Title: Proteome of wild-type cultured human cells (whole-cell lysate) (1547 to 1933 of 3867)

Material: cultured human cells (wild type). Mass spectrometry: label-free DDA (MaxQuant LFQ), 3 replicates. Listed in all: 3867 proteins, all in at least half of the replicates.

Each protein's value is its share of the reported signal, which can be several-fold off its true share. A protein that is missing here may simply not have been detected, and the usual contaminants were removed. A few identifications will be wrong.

- CBR1 – Carbonyl reductase [NADPH] 1 | 89 ppm
- GATB – Glutamyl-tRNA(Gln) amidotransferase subunit B, mitochondrial | 89 ppm
- USP7 – Ubiquitin carboxyl-terminal hydrolase 7 | 89 ppm
- UQCR10 – Cytochrome b-c1 complex subunit 9 | 89 ppm
- MSH2 – DNA mismatch repair protein Msh2 | 89 ppm
- PC – Pyruvate carboxylase, mitochondrial | 89 ppm
- DCAF13 – DDB1- and CUL4-associated factor 13 | 89 ppm
- POLR2E – DNA-directed RNA polymerases I, II, and III subunit RPABC1 | 88 ppm
- GFM2 – Ribosome-releasing factor 2, mitochondrial | 88 ppm
- TM9SF3 – Transmembrane 9 superfamily member 3 | 88 ppm
- SUPV3L1 – ATP-dependent RNA helicase SUPV3L1, mitochondrial | 88 ppm
- IPO7 – Importin-7 | 88 ppm
- CTCF – Transcriptional repressor CTCF | 88 ppm
- WDR3 – WD repeat-containing protein 3 | 88 ppm
- HSDL1 – Inactive hydroxysteroid dehydrogenase-like protein 1 | 88 ppm
- DST – Dystonin | 88 ppm
- RCL1 – RNA 3'-terminal phosphate cyclase-like protein | 88 ppm
- YARS1 – Tyrosine--tRNA ligase, cytoplasmic | 88 ppm
- RAD50 – DNA repair protein RAD50 | 88 ppm
- ADGRL2 – Adhesion G protein-coupled receptor L2 | 88 ppm
- PLOD3 – Multifunctional procollagen lysine hydroxylase and glycosyltransferase LH3 | 87 ppm
- BCKDK – Branched-chain alpha-ketoacid dehydrogenase kinase | 87 ppm
- MRPS10 – Small ribosomal subunit protein uS10m | 87 ppm
- PCYOX1L – Prenylcysteine oxidase 1-like | 87 ppm
- G3BP2 – Ras GTPase-activating protein-binding protein 2 | 87 ppm
- PPAN – Suppressor of SWI4 1 homolog | 87 ppm
- ACOT2 – Acyl-coenzyme A thioesterase 2, mitochondrial | 87 ppm
- MRE11 – Double-strand break repair protein MRE11 | 87 ppm
- PTGES2 – Prostaglandin E synthase 2 | 87 ppm
- NDUFB5 – NADH dehydrogenase [ubiquinone] 1 beta subcomplex subunit 5, mitochondrial | 86 ppm
- ANP32E – Acidic leucine-rich nuclear phosphoprotein 32 family member E | 86 ppm
- SLC7A5 – Large neutral amino acids transporter small subunit 1 | 86 ppm
- SRRT – Serrate RNA effector molecule homolog | 86 ppm
- MYO19 – Unconventional myosin-XIX | 86 ppm
- CMAS – N-acylneuraminate cytidylyltransferase | 86 ppm
- BTF3L4 – Transcription factor BTF3 homolog 4 | 86 ppm
- KIF23 – Kinesin-like protein KIF23 | 86 ppm
- APEX1 – DNA repair nuclease/redox regulator APEX1 | 86 ppm
- DCTN1 – Dynactin subunit 1 | 86 ppm
- G6PD – Glucose-6-phosphate 1-dehydrogenase | 86 ppm
- PRKAR1A – cAMP-dependent protein kinase type I-alpha regulatory subunit | 86 ppm
- TRMT112 – Multifunctional methyltransferase subunit TRM112-like protein | 86 ppm
- HINT3 – Adenosine 5'-monophosphoramidase HINT3 | 86 ppm
- MRPL51 – Large ribosomal subunit protein mL51 | 86 ppm
- UPF1 – Regulator of nonsense transcripts 1 | 86 ppm
- TMED4 – Transmembrane emp24 domain-containing protein 4 | 86 ppm
- CD276 – CD276 antigen | 85 ppm
- NDUFB3 – NADH dehydrogenase [ubiquinone] 1 beta subcomplex subunit 3 | 85 ppm
- IDH1 – Isocitrate dehydrogenase [NADP] cytoplasmic | 85 ppm
- SEH1L – Nucleoporin SEH1 | 85 ppm
- SNAP23 – Synaptosomal-associated protein 23 | 85 ppm
- DDX52 – Probable ATP-dependent RNA helicase DDX52 | 85 ppm
- TOR1AIP2 – Torsin-1A-interacting protein 2 | 85 ppm
- RPS29 – Small ribosomal subunit protein uS14 | 85 ppm
- CTSC – Dipeptidyl peptidase 1 | 85 ppm
- HDAC1 – Histone deacetylase 1 | 85 ppm
- UBE2D3/UBE2D2 – Ubiquitin-conjugating enzyme E2 D3 | 85 ppm
- COPZ1 – Coatomer subunit zeta-1 | 85 ppm
- CAPN2 – Calpain-2 catalytic subunit | 85 ppm
- STT3B – Dolichyl-diphosphooligosaccharide--protein glycosyltransferase subunit STT3B | 84 ppm
- NUP133 – Nuclear pore complex protein Nup133 | 84 ppm
- RHOT2 – Mitochondrial Rho GTPase 2 | 84 ppm
- SRSF4 – Serine/arginine-rich splicing factor 4 | 84 ppm
- DDAH1 – N(G),N(G)-dimethylarginine dimethylaminohydrolase 1 | 84 ppm
- MTARC1 – Mitochondrial amidoxime-reducing component 1 | 84 ppm
- UBXN4 – UBX domain-containing protein 4 | 84 ppm
- LCLAT1 – Lysocardiolipin acyltransferase 1 | 84 ppm
- SUMF2 – Inactive C-alpha-formylglycine-generating enzyme 2 | 84 ppm
- ANXA5 – Annexin A5 | 84 ppm
- MRPL42 – Large ribosomal subunit protein mL42 | 84 ppm
- RDH11 – Retinol dehydrogenase 11 | 84 ppm
- SYAP1 – Synapse-associated protein 1 | 84 ppm
- NFS1 – Cysteine desulfurase | 84 ppm
- AKR1A1 – Aldo-keto reductase family 1 member A1 | 83 ppm
- HDGFL2 – Hepatoma-derived growth factor-related protein 2 | 83 ppm
- IPO9 – Importin-9 | 83 ppm
- MSH6 – DNA mismatch repair protein Msh6 | 83 ppm
- PFKP – ATP-dependent 6-phosphofructokinase, platelet type | 83 ppm
- XRN2 – 5'-3' exoribonuclease 2 | 83 ppm
- VKORC1L1 – Vitamin K epoxide reductase complex subunit 1-like protein 1 | 83 ppm
- ATAD2 – ATPase family AAA domain-containing protein 2 | 83 ppm
- UBE2L3 – Ubiquitin-conjugating enzyme E2 L3 | 83 ppm
- RAB8B – Ras-related protein Rab-8B | 83 ppm
- GLB1 – Beta-galactosidase | 83 ppm
- HAGH – Hydroxyacylglutathione hydrolase, mitochondrial | 83 ppm
- CPSF2 – Cleavage and polyadenylation specificity factor subunit 2 | 83 ppm
- ORMDL3 – ORM1-like protein 3 | 83 ppm
- MRPL58 – Large ribosomal subunit protein mL62 | 83 ppm
- NUP98 – Nuclear pore complex protein Nup98-Nup96 | 83 ppm
- MXRA7 – Matrix-remodeling-associated protein 7 | 82 ppm
- ADSL – Adenylosuccinate lyase | 82 ppm
- ADSS2 – Adenylosuccinate synthetase isozyme 2 | 82 ppm
- HARS2 – Histidine--tRNA ligase, mitochondrial | 82 ppm
- MFF – Mitochondrial fission factor | 82 ppm
- PSMD13 – 26S proteasome non-ATPase regulatory subunit 13 | 82 ppm
- ABCB10 – ATP-binding cassette sub-family B member 10, mitochondrial | 82 ppm
- GHITM – Growth hormone-inducible transmembrane protein | 82 ppm
- PDE12 – 2',5'-phosphodiesterase 12 | 82 ppm
- SART1 – U4/U6.U5 tri-snRNP-associated protein 1 | 82 ppm
- TMED2 – Transmembrane emp24 domain-containing protein 2 | 82 ppm
- U2SURP – U2 snRNP-associated SURP motif-containing protein | 82 ppm
- NOC4L – Nucleolar complex protein 4 homolog | 82 ppm
- STAG2 – Cohesin subunit SA-2 | 81 ppm
- NCBP1 – Nuclear cap-binding protein subunit 1 | 81 ppm
- PRAF2 – PRA1 family protein 2 | 81 ppm
- COPB1 – Coatomer subunit beta | 81 ppm
- CAMK2D – Calcium/calmodulin-dependent protein kinase type II subunit delta | 81 ppm
- SUGP2 – SURP and G-patch domain-containing protein 2 | 81 ppm
- NPC1 – NPC intracellular cholesterol transporter 1 | 81 ppm
- MRPL30 – Large ribosomal subunit protein uL30m | 81 ppm
- EMC3 – ER membrane protein complex subunit 3 | 81 ppm
- DPY30 – Protein dpy-30 homolog | 81 ppm
- MRPL16 – Large ribosomal subunit protein uL16m | 81 ppm
- FAM3C – Protein FAM3C | 81 ppm
- DDX42 – ATP-dependent RNA helicase DDX42 | 81 ppm
- COPS2 – COP9 signalosome complex subunit 2 | 81 ppm
- CHAF1B – Chromatin assembly factor 1 subunit B | 81 ppm
- STX12 – Syntaxin-12 | 81 ppm
- TMSB10 – Thymosin beta-10 | 80 ppm
- SLC2A3/SLC2A14 – Solute carrier family 2, facilitated glucose transporter member 3 | 80 ppm
- FABP5 – Fatty acid-binding protein 5 | 80 ppm
- UNC45A – Protein unc-45 homolog A | 80 ppm
- NUDCD1 – NudC domain-containing protein 1 | 80 ppm
- COQ5 – 2-methoxy-6-polyprenyl-1,4-benzoquinol methylase, mitochondrial | 80 ppm
- ACTL6A – Actin-like protein 6A | 80 ppm
- CYP51A1 – Lanosterol 14-alpha demethylase | 80 ppm
- ACSF3 – Malonate--CoA ligase ACSF3, mitochondrial | 80 ppm
- EEA1 – Early endosome antigen 1 | 80 ppm
- PRPS1 – Ribose-phosphate pyrophosphokinase 1 | 80 ppm
- RCC1L – RCC1-like G exchanging factor-like protein | 80 ppm
- RNPEP – Aminopeptidase B | 80 ppm
- MRPS18C – Small ribosomal subunit protein bS18m | 79 ppm
- POLE3 – DNA polymerase epsilon subunit 3 | 79 ppm
- CDKN2A – Cyclin-dependent kinase inhibitor 2A | 79 ppm
- LLPH – Protein LLP homolog | 79 ppm
- APEH – Acylamino-acid-releasing enzyme | 79 ppm
- WARS1 – Tryptophan--tRNA ligase, cytoplasmic | 79 ppm
- SCFD1 – Sec1 family domain-containing protein 1 | 79 ppm
- GMPS – GMP synthase [glutamine-hydrolyzing] | 79 ppm
- CCAR1 – Cell division cycle and apoptosis regulator protein 1 | 79 ppm
- FKBP11 – Peptidyl-prolyl cis-trans isomerase FKBP11 | 79 ppm
- EIF4B – Eukaryotic translation initiation factor 4B | 79 ppm
- ANXA7 – Annexin A7 | 79 ppm
- TJP1 – Tight junction protein 1 | 79 ppm
- WDR18 – WD repeat-containing protein 18 | 78 ppm
- RSF1 – Remodeling and spacing factor 1 | 78 ppm
- AP1B1 – AP-1 complex subunit beta-1 | 78 ppm
- GLG1 – Golgi apparatus protein 1 | 78 ppm
- PDK2 – [Pyruvate dehydrogenase (acetyl-transferring)] kinase isozyme 2, mitochondrial | 78 ppm
- COPG2 – Coatomer subunit gamma-2 | 78 ppm
- ACACA – Acetyl-CoA carboxylase 1 | 78 ppm
- COPS4 – COP9 signalosome complex subunit 4 | 78 ppm
- TES – Testin | 78 ppm
- DCAF7 – DDB1- and CUL4-associated factor 7 | 78 ppm
- ISCU – Iron-sulfur cluster assembly enzyme ISCU | 78 ppm
- PPIH – Peptidyl-prolyl cis-trans isomerase H | 78 ppm
- TMEM214 – Transmembrane protein 214 | 78 ppm
- ARPC5 – Actin-related protein 2/3 complex subunit 5 | 78 ppm
- AP2M1 – AP-2 complex subunit mu | 78 ppm
- KRAS – GTPase KRas | 77 ppm
- POFUT1 – GDP-fucose protein O-fucosyltransferase 1 | 77 ppm
- BAX – Apoptosis regulator BAX | 77 ppm
- CCDC86 – Coiled-coil domain-containing protein 86 | 77 ppm
- ANKHD1 – Ankyrin repeat and KH domain-containing protein 1 | 77 ppm
- LAS1L – Ribosomal biogenesis protein LAS1L | 77 ppm
- RAB11FIP1 – Rab11 family-interacting protein 1 | 77 ppm
- USP9X – Ubiquitin carboxyl-terminal hydrolase 9X | 77 ppm
- DTYMK – Thymidylate kinase | 77 ppm
- GAA – Lysosomal alpha-glucosidase | 77 ppm
- MCCC1 – Methylcrotonoyl-CoA carboxylase subunit alpha, mitochondrial | 77 ppm
- CMPK1 – UMP-CMP kinase | 77 ppm
- VPS45 – Vacuolar protein sorting-associated protein 45 | 77 ppm
- XPNPEP3 – Xaa-Pro aminopeptidase 3 | 77 ppm
- B3GAT3 – Galactosylgalactosylxylosylprotein 3-beta-glucuronosyltransferase 3 | 77 ppm
- REEP5 – Receptor expression-enhancing protein 5 | 77 ppm
- MRPL27 – Large ribosomal subunit protein bL27m | 77 ppm
- TRAM1 – Translocating chain-associated membrane protein 1 | 77 ppm
- BCS1L – Mitochondrial chaperone BCS1 | 77 ppm
- ADD1 – Alpha-adducin | 77 ppm
- TMX2 – Thioredoxin-related transmembrane protein 2 | 76 ppm
- ZNF512 – Zinc finger protein 512 | 76 ppm
- TFG – Protein TFG | 76 ppm
- COIL – Coilin | 76 ppm
- SEPHS1 – Selenide, water dikinase 1 | 76 ppm
- CHD4 – Chromodomain-helicase-DNA-binding protein 4 | 76 ppm
- PAFAH1B2 – Platelet-activating factor acetylhydrolase IB subunit alpha2 | 76 ppm
- CWC15 – Spliceosome-associated protein CWC15 homolog | 76 ppm
- RING1 – E3 ubiquitin-protein ligase RING1 | 76 ppm
- LEMD3 – Inner nuclear membrane protein Man1 | 76 ppm
- NTPCR – Cancer-related nucleoside-triphosphatase | 76 ppm
- PPOX – Protoporphyrinogen oxidase | 76 ppm
- LAMTOR2 – Ragulator complex protein LAMTOR2 | 76 ppm
- PDS5A – Sister chromatid cohesion protein PDS5 homolog A | 76 ppm
- KIAA2013 – Uncharacterized protein KIAA2013 | 76 ppm
- NOP14 – Nucleolar protein 14 | 76 ppm
- QKI – KH domain-containing RNA-binding protein QKI | 76 ppm
- LAMP2 – Lysosome-associated membrane glycoprotein 2 | 75 ppm
- TPM1 – Tropomyosin alpha-1 chain | 75 ppm
- CLNS1A – Methylosome subunit pICln | 75 ppm
- NOL10 – Nucleolar protein 10 | 75 ppm
- TMEM65 – Transmembrane protein 65 | 75 ppm
- ILKAP – Integrin-linked kinase-associated serine/threonine phosphatase 2C | 75 ppm
- CKAP5 – Cytoskeleton-associated protein 5 | 75 ppm
- PRPF4 – U4/U6 small nuclear ribonucleoprotein Prp4 | 75 ppm
- LMF2 – Lipase maturation factor 2 | 75 ppm
- WBP11 – WW domain-binding protein 11 | 75 ppm
- DHRS7B – Dehydrogenase/reductase SDR family member 7B | 75 ppm
- SRI – Sorcin | 74 ppm
- ANXA4 – Annexin A4 | 74 ppm
- RFC4 – Replication factor C subunit 4 | 74 ppm
- PIN1 – Peptidyl-prolyl cis-trans isomerase NIMA-interacting 1 | 74 ppm
- NUP37 – Nucleoporin Nup37 | 74 ppm
- ERAL1 – GTPase Era, mitochondrial | 74 ppm
- GNA13 – Guanine nucleotide-binding protein subunit alpha-13 | 74 ppm
- GLYR1 – Cytokine-like nuclear factor N-PAC | 74 ppm
- ZFR – Zinc finger RNA-binding protein | 74 ppm
- SMN1 – Survival motor neuron protein | 74 ppm
- MRPS15 – Small ribosomal subunit protein uS15m | 74 ppm
- MRPL14 – Large ribosomal subunit protein uL14m | 74 ppm
- AAAS – Aladin | 74 ppm
- SLTM – SAFB-like transcription modulator | 74 ppm
- GFPT1 – Glutamine--fructose-6-phosphate aminotransferase [isomerizing] 1 | 74 ppm
- SPTLC2 – Serine palmitoyltransferase 2 | 74 ppm
- PDK3 – [Pyruvate dehydrogenase (acetyl-transferring)] kinase isozyme 3, mitochondrial | 74 ppm
- IMP4 – U3 small nucleolar ribonucleoprotein protein IMP4 | 74 ppm
- ECSIT – Evolutionarily conserved signaling intermediate in Toll pathway, mitochondrial | 74 ppm
- COQ3 – Ubiquinone biosynthesis O-methyltransferase, mitochondrial | 74 ppm
- SEC23B – Protein transport protein Sec23B | 73 ppm
- MAP2K2 – Dual specificity mitogen-activated protein kinase kinase 2 | 73 ppm
- SUZ12 – Polycomb protein SUZ12 | 73 ppm
- GOSR1 – Golgi SNAP receptor complex member 1 | 73 ppm
- NDUFB8 – NADH dehydrogenase [ubiquinone] 1 beta subcomplex subunit 8, mitochondrial | 73 ppm
- CISD1 – CDGSH iron-sulfur domain-containing protein 1 | 73 ppm
- NUTF2 – Nuclear transport factor 2 | 73 ppm
- SCAMP1 – Secretory carrier-associated membrane protein 1 | 73 ppm
- MAN2B1 – Lysosomal alpha-mannosidase | 73 ppm
- LRRC47 – Leucine-rich repeat-containing protein 47 | 73 ppm
- MRPS33 – Small ribosomal subunit protein mS33 | 73 ppm
- PFKL – ATP-dependent 6-phosphofructokinase, liver type | 73 ppm
- NIPSNAP3A – Protein NipSnap homolog 3A | 73 ppm
- ATXN2L – Ataxin-2-like protein | 73 ppm
- ZNF428 – Zinc finger protein 428 | 73 ppm
- ZW10 – Centromere/kinetochore protein zw10 homolog | 73 ppm
- DBNL – Drebrin-like protein | 73 ppm
- SEL1L – Protein sel-1 homolog 1 | 73 ppm
- GTPBP3 – 5-taurinomethyluridine-[tRNA] synthase subunit GTPB3, mitochondrial | 72 ppm
- ADPGK – ADP-dependent glucokinase | 72 ppm
- PRMT5 – Protein arginine N-methyltransferase 5 | 72 ppm
- TMEM30A – Cell cycle control protein 50A | 72 ppm
- NCBP3 – Nuclear cap-binding protein subunit 3 | 72 ppm
- RRP9 – U3 small nucleolar RNA-interacting protein 2 | 72 ppm
- TSNAX – Translin-associated protein X | 72 ppm
- GXYLT1 – Glucoside xylosyltransferase 1 | 72 ppm
- CNN3 – Calponin-3 | 72 ppm
- PPP6C – Serine/threonine-protein phosphatase 6 catalytic subunit | 72 ppm
- AP1M1 – AP-1 complex subunit mu-1 | 72 ppm
- PLIN3 – Perilipin-3 | 71 ppm
- HDDC2 – 5'-deoxynucleotidase HDDC2 | 71 ppm
- DNAJC3 – DnaJ homolog subfamily C member 3 | 71 ppm
- MTG1 – Mitochondrial ribosome-associated GTPase 1 | 71 ppm
- MESD – LRP chaperone MESD | 71 ppm
- MRPS16 – Small ribosomal subunit protein bS16m | 71 ppm
- SMCHD1 – Structural maintenance of chromosomes flexible hinge domain-containing protein 1 | 71 ppm
- PLRG1 – Pleiotropic regulator 1 | 71 ppm
- RECQL – ATP-dependent DNA helicase Q1 | 71 ppm
- DNAJB1 – DnaJ homolog subfamily B member 1 | 71 ppm
- DYNC1LI1 – Cytoplasmic dynein 1 light intermediate chain 1 | 71 ppm
- MFGE8 – Lactadherin | 71 ppm
- UTP6 – U3 small nucleolar RNA-associated protein 6 homolog | 71 ppm
- LARS2 – Leucine--tRNA ligase, mitochondrial | 71 ppm
- C8orf33 – UPF0488 protein C8orf33 | 71 ppm
- ZC3H18 – Zinc finger CCCH domain-containing protein 18 | 71 ppm
- ERGIC1 – Endoplasmic reticulum-Golgi intermediate compartment protein 1 | 71 ppm
- BRI3BP – BRI3-binding protein | 71 ppm
- LSS – Lanosterol synthase | 70 ppm
- PUM3 – Pumilio homolog 3 | 70 ppm
- ERLIN1 – Erlin-1 | 70 ppm
- GNG5 – Guanine nucleotide-binding protein G(I)/G(S)/G(O) subunit gamma-5 | 70 ppm
- MAP1B – Microtubule-associated protein 1B | 70 ppm
- STK26 – Serine/threonine-protein kinase 26 | 70 ppm
- NUMA1 – Nuclear mitotic apparatus protein 1 | 70 ppm
- RNMT – mRNA cap guanine-N(7) methyltransferase | 70 ppm
- PDAP1 – 28 kDa heat- and acid-stable phosphoprotein | 70 ppm
- CHCHD6 – MICOS complex subunit MIC25 | 70 ppm
- FLNB – Filamin-B | 70 ppm
- SLC12A2 – Solute carrier family 12 member 2 | 70 ppm
- ZC3H14 – Zinc finger CCCH domain-containing protein 14 | 70 ppm
- WDR75 – WD repeat-containing protein 75 | 70 ppm
- MCTS1 – Malignant T-cell-amplified sequence 1 | 70 ppm
- GNAQ – Guanine nucleotide-binding protein G(q) subunit alpha | 70 ppm
- MFAP1 – Microfibrillar-associated protein 1 | 70 ppm
- NCAM1 – Neural cell adhesion molecule 1 | 69 ppm
- FIP1L1 – Pre-mRNA 3'-end-processing factor FIP1 | 69 ppm
- BPHL – Serine hydrolase BPHL | 69 ppm
- CELF1 – CUGBP Elav-like family member 1 | 69 ppm
- MTA1 – Metastasis-associated protein MTA1 | 69 ppm
- COQ7 – NADPH-dependent 3-demethoxyubiquinone 3-hydroxylase, mitochondrial | 69 ppm
- EXOSC10 – Exosome complex component 10 | 69 ppm
- PEPD – Xaa-Pro dipeptidase | 69 ppm
- DNM2 – Dynamin-2 | 69 ppm
- NAA10 – N-alpha-acetyltransferase 10 | 69 ppm
- PPME1 – Protein phosphatase methylesterase 1 | 69 ppm
- LCP1 – Plastin-2 | 68 ppm
- TAMM41 – Phosphatidate cytidylyltransferase, mitochondrial | 68 ppm
- RPL39P5/RPL39 – Putative ribosomal protein eL39-like 5 | 68 ppm
- SYMPK – Symplekin | 68 ppm
- TXNRD1 – Thioredoxin reductase 1, cytoplasmic | 68 ppm
- VBP1 – Prefoldin subunit 3 | 68 ppm
- RAI14 – Ankycorbin | 68 ppm
- UTP20 – Small subunit processome component 20 homolog | 68 ppm
- XRCC1 – DNA repair protein XRCC1 | 68 ppm
- MAP4K4 – Mitogen-activated protein kinase kinase kinase kinase 4 | 68 ppm
- PWP1 – Periodic tryptophan protein 1 homolog | 68 ppm
- LEMD2 – LEM domain-containing protein 2 | 68 ppm
- COA7 – Cytochrome c oxidase assembly factor 7 | 68 ppm
- SURF6 – Surfeit locus protein 6 | 68 ppm
- PRKAR2A – cAMP-dependent protein kinase type II-alpha regulatory subunit | 68 ppm
- MYEF2 – Myelin expression factor 2 | 67 ppm
- ARPC3 – Actin-related protein 2/3 complex subunit 3 | 67 ppm
- SNX2 – Sorting nexin-2 | 67 ppm
- SPTLC1 – Serine palmitoyltransferase 1 | 67 ppm
- EPHA2 – Ephrin type-A receptor 2 | 67 ppm
- NCAPH – Condensin complex subunit 2 | 67 ppm
- PGM3 – Phosphoacetylglucosamine mutase | 67 ppm
- NANS – N-acetylneuraminate-9-phosphate synthase | 67 ppm
- KPNA4 – Importin subunit alpha-3 | 67 ppm
- PIGT – GPI-anchor transamidase component PIGT | 67 ppm
- RAB5A – Ras-related protein Rab-5A | 67 ppm
- GLRX3 – Glutaredoxin-3 | 67 ppm
- SMARCC2 – SWI/SNF complex subunit SMARCC2 | 67 ppm
- XPNPEP1 – Xaa-Pro aminopeptidase 1 | 67 ppm
- RPRD1A – Regulation of nuclear pre-mRNA domain-containing protein 1A | 67 ppm
- RPRD1B – Regulation of nuclear pre-mRNA domain-containing protein 1B | 67 ppm
- HMG20A – High mobility group protein 20A | 66 ppm
- PAFAH1B3 – Platelet-activating factor acetylhydrolase IB subunit alpha1 | 66 ppm
- SNX6 – Sorting nexin-6 | 66 ppm
- GIPC1 – PDZ domain-containing protein GIPC1 | 66 ppm
- BCCIP – BRCA2 and CDKN1A-interacting protein | 66 ppm
- NCBP2 – Nuclear cap-binding protein subunit 2 | 66 ppm
- EXOSC6 – Exosome complex component MTR3 | 66 ppm
- HUWE1 – E3 ubiquitin-protein ligase HUWE1 | 66 ppm
- COPG1 – Coatomer subunit gamma-1 | 66 ppm
- PITPNB – Phosphatidylinositol transfer protein beta isoform | 66 ppm
- PPP5C – Serine/threonine-protein phosphatase 5 | 66 ppm
- CETN2 – Centrin-2 | 66 ppm
- DENR – Density-regulated protein | 66 ppm
- THOC7 – THO complex subunit 7 | 66 ppm
- THOC1 – THO complex subunit 1 | 66 ppm
- BUD31 – Protein BUD31 homolog | 66 ppm
- PDS5B – Sister chromatid cohesion protein PDS5 homolog B | 66 ppm
- MTREX – Exosome RNA helicase MTR4 | 65 ppm
- NPC2 – NPC intracellular cholesterol transporter 2 | 65 ppm
- ARL3 – ADP-ribosylation factor-like protein 3 | 65 ppm
- TM9SF2 – Transmembrane 9 superfamily member 2 | 65 ppm
- H2AC14/H2AC12/H2AJ/… – Histone H2A type 1-J | 65 ppm
- AK1 – Adenylate kinase isoenzyme 1 | 65 ppm
- NIF3L1 – NIF3-like protein 1 | 65 ppm
- MRPS25 – Small ribosomal subunit protein mS25 | 65 ppm
- GEMIN4 – Gem-associated protein 4 | 65 ppm
- ESD – S-formylglutathione hydrolase | 65 ppm
- CAPN1 – Calpain-1 catalytic subunit | 65 ppm
- PUS1 – Pseudouridylate synthase 1 homolog | 65 ppm
- RIDA – 2-iminobutanoate/2-iminopropanoate deaminase | 65 ppm
- THOC3 – THO complex subunit 3 | 65 ppm
- RMDN1 – Regulator of microtubule dynamics protein 1 | 65 ppm
- ATP6AP2 – Renin receptor | 65 ppm
- CYFIP2 – Cytoplasmic FMR1-interacting protein 2 | 65 ppm
- SCAMP4 – Secretory carrier-associated membrane protein 4 | 64 ppm
- OCLN – Occludin | 64 ppm
- MAP4 – Microtubule-associated protein 4 | 64 ppm
- SKIC3 – Superkiller complex protein 3 | 64 ppm
- NUP58 – Nucleoporin p58/p45 | 64 ppm
- FKBP2 – Peptidyl-prolyl cis-trans isomerase FKBP2 | 64 ppm
- EXOSC5 – Exosome complex component RRP46 | 64 ppm
- UQCC1 – Ubiquinol-cytochrome c reductase complex assembly factor 1 | 64 ppm
- RDH14 – Retinol dehydrogenase 14 | 64 ppm
- RAB35 – Ras-related protein Rab-35 | 64 ppm
- TSR1 – Pre-rRNA-processing protein TSR1 homolog | 63 ppm
- VPS26A – Vacuolar protein sorting-associated protein 26A | 63 ppm
- PTK7 – Inactive tyrosine-protein kinase 7 | 63 ppm
- MAPK1 – Mitogen-activated protein kinase 1 | 63 ppm
- SEPTIN9 – Septin-9 | 63 ppm
- ABI1 – Abl interactor 1 | 63 ppm
- UGP2 – UTP--glucose-1-phosphate uridylyltransferase | 63 ppm
- AQR – RNA helicase aquarius | 63 ppm
- PPHLN1 – Periphilin-1 | 63 ppm
- RDX – Radixin | 63 ppm